Staphylococcus aureus SAUSA300_0913, Putative membrane protein

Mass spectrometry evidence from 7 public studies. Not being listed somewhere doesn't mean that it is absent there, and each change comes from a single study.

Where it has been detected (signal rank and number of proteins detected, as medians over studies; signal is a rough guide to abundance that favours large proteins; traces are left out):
cultured cells [no. 700 of 1400 (6 studies, 440 to 930)]

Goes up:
growth on bovine serum vs growth on BHI — Staphylococcus aureus JE2 (MRSA) cultures grown on agar — 4.1× (n=5)
growth in milk vs growth on BHI — Staphylococcus aureus JE2 (MRSA) cultures grown on agar — 4.4× (n=5)

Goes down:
6 h vs 3 h of growth — secreted proteins from Staphylococcus aureus USA300 LAC cultures grown in TSB — quantified only in 3 h (n=4)
16 h vs 3 h of growth — secreted proteins from Staphylococcus aureus USA300 LAC cultures grown in TSB — quantified only in 3 h (n=4)